== CTHT_0070860 (Multifunctional tryptophan biosynthesis protein), Chaetomium thermophilum [G0SFH6] ==

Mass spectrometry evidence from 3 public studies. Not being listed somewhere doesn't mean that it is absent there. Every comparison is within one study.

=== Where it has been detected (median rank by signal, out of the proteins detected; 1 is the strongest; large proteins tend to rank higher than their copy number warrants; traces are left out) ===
  mycelium  no. 250 of 3700 (1 study)
  cultured cells  no. 720 of 5000 (1 study)

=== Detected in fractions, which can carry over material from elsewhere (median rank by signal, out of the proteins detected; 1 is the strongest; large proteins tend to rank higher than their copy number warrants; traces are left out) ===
  cultured cells, high-molecular-weight SEC fractions  no. 690 of 3000 (1 study)